RBM5-associated proteins captured with a mouse monoclonal antibody from wild-type mouse brain

RBM5 is an RNA-binding protein that regulates alternative splicing in the nucleus. Half-brains from wild-type mice were lysed in a nuclease-containing detergent buffer, and RBM5 was immunoprecipitated with a mouse monoclonal antibody cross-linked to protein G beads. Beads without antibody served as the background control. The same experiment was run on R6/2 mice, which carry exon 1 of human huntingtin with an expanded CAG repeat and model Huntington's disease.

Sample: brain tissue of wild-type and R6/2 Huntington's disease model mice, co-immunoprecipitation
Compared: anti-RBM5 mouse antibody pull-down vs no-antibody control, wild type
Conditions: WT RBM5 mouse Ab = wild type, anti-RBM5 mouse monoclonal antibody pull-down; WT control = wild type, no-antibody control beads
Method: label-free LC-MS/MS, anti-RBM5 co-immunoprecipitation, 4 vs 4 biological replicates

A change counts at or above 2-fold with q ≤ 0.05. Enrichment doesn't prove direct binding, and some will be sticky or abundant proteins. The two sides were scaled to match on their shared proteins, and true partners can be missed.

Of 424 proteins tested, 30 were enriched.

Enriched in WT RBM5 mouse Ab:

| gene | factor |
| --- | --- |
| Mybbp1a | 8.5× |
| Prpf19 | 7.2× |
| Ddx46 | 5.5× |
| Puf60 | 4.5× |
| Rbmxl1 | 4.5× |
| Luc7l2 | 4.4× |
| Caprin1 | 4.4× |
| Syt7 | 4.4× |
| Snrpf | 4.2× |
| Nop56 | 3.9× |
| Lgi3 | 3.9× |
| Syt2 | 2.8× |
| Cpsf1 | 2.7× |
| Diras2 | 2.6× |
| Pspc1 | 2.6× |
| Snrpb | 2.4× |
| Snrnp70 | 2.1× |

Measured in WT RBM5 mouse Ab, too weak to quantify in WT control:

| gene | replicates detected |
| --- | --- |
| Rbm5 | 4/4 |
| Pygb | 4/4 |
| Nek1 | 4/4 |
| Ncoa5 | 4/4 |
| Virma | 4/4 |
| Zc3h13 | 4/4 |
| Wtap | 4/4 |
| Wdr82 | 4/4 |
| Rbm6 | 4/4 |
| Cfap410 | 4/4 |
| Cbll1 | 4/4 |
| Srsf4 | 4/4 |
| Pygm | 4/4 |

RBM5 itself was detected only in the antibody pull-downs. Many of the enriched proteins are pre-mRNA splicing factors, including Prpf19, Ddx46, Puf60, Luc7l2, Snrpb, Snrpf and Snrnp70, consistent with RBM5 acting within the spliceosome. Virma and Zc3h13, components of the m6A methyltransferase complex, were also found only with the antibody. Because the lysate was nuclease-treated, these associations are less likely to be bridged by RNA.